Q14473 GLOBIN domain-containing protein, Homo sapiens

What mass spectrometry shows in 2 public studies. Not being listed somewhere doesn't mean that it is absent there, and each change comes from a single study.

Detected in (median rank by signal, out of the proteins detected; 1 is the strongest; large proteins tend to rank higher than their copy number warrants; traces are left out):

coronary artery smooth muscle cells: #1400 of 3800 (1 study)
SEM cells: #5600 of 8100 (1 study)

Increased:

human SEM B-cell acute lymphoblastic leukemia cells carrying an auxin-inducible degron on CTCF | CTCF degradation by IAA (48 h) vs untreated | 1.5-fold (n=3)